# Klebsiella pneumoniae Acetylglutamate kinase (argB)

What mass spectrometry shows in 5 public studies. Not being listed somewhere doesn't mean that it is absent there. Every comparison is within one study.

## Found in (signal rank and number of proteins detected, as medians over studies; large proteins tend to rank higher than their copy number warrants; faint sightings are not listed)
cultured cells — #690 of 1700 (5 studies, 270 to 1100)

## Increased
Klebsiella pneumoniae strain 03-311-0071 bacterial cultures | human serum vs RPMI 1640 medium (2 h) | 2x (n=6)
Klebsiella pneumoniae strain AJ055 bacterial cultures | human serum vs RPMI 1640 medium (2 h) | 1.9x (n=6)